proB Glutamate 5-kinase in Pseudomonas aeruginosa

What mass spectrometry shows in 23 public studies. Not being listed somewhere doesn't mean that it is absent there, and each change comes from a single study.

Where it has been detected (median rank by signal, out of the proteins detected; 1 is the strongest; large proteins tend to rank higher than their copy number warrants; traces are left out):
• cultured cells (Pseudomonas aeruginosa with Pseudomonas phage WCHPA-P1): rank 560 of 3400 (1 study)
• cultured cells (Pseudomonas aeruginosa with Pseudomonas phage phiKZ): rank 560 of 3000 (2 studies, 470 to 660)
• cultured cells: rank 760 of 2700 (19 studies, middle half 600 to 910)
• intracellular in epithelial cells (Pseudomonas aeruginosa with Homo sapiens): rank 1600 of 4200 (1 study)

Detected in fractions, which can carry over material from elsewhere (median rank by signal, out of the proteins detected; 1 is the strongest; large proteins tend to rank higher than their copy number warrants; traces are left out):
• cultured cells, extracellular vesicles: rank 300 of 1800 (1 study)
• cultured cells, membranes: rank 680 of 3600 (1 study)

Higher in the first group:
• Pseudomonas aeruginosa UCBPP-PA14 cells in MOPS minimal medium; nutrient-replete growth vs 48 h nitrogen starvation: 2.2x (n=4)